# Pseudomonas putida PP_2258, Sensory box protein

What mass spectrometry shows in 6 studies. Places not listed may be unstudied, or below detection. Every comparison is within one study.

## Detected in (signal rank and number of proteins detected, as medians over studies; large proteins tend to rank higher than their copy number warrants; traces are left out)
- cultured cells: #1400 of 2600 (3 studies, 1100 to 2500)

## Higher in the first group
- CRISPRi PP_0751+PP_0814+PP_4189 vs control strain [Pseudomonas putida KT2440 CRISPRi strains engineered for isoprenol production]: 3.3x (n=3)

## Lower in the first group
- 48 h vs 8 h in tubes [Pseudomonas putida KT2440 engineered strain 2595]: quantified only in tube 8 h (n=3)
- 0.2 mM NaF vs no NaF in crcB deletion [Pseudomonas putida KT2440 cells in early exponential growth]: 1.7x (n=3)
- gacA E197K and fabB L77P double mutant vs parental strain, both grown in 100 mM acetate [genome-reduced Pseudomonas putida KT2440 SEM1.4 cells grown on acetate minimal medium]: quantified only in Parental (n=4)